**Schizosaccharomyces pombe pre3, Probable proteasome subunit beta type-1**

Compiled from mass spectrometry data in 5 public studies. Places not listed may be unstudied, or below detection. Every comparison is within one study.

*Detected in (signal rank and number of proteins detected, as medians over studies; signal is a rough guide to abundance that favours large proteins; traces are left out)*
• cultured cells — no. 680 of 2400 (3 studies, 480 to 760)

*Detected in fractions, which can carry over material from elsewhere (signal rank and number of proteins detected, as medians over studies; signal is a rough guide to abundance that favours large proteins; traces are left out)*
• cultured cells, culture medium — no. 490 of 2800 (1 study)

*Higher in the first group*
• Schizosaccharomyces pombe whole-cell lysates | phosphate-free medium for 8 h vs before starvation | 1.3×
• Schizosaccharomyces pombe whole-cell lysates | phosphate-free medium for 12 h vs before starvation | 1.4×
• Schizosaccharomyces pombe whole-cell lysates | phosphate-free medium for 24 h vs before starvation | 1.5×